Naif1 – Nuclear apoptosis-inducing factor 1, Mus musculus [Q6PFD7]

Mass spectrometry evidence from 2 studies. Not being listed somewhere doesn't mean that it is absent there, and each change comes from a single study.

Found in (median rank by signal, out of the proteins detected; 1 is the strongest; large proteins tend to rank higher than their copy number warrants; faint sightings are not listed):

• bone marrow inflammatory monocytes: no. 4000 of 6700 (1 study)

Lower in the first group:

• splenic follicular B cells from mice, sorted and activated in culture with anti-IgM and IL-4 for 24 h; Myc knockout vs control: 1.7× (n=3)
• primary B cells from mouse lymph nodes; activated vs naive: quantified only in Naive (n=3)
• B cells purified from lymph nodes of adult C57BL/6 mice; anti-CD40 + IL-4 (40 h) vs naive: quantified only in naive (n=3)
• B cells purified from lymph nodes of adult C57BL/6 mice; anti-IgM + anti-CD40 (40 h) vs naive: quantified only in naive (n=3)
• B cells purified from lymph nodes of adult C57BL/6 mice; anti-IgM + IL-4 (40 h) vs naive: quantified only in naive (n=3)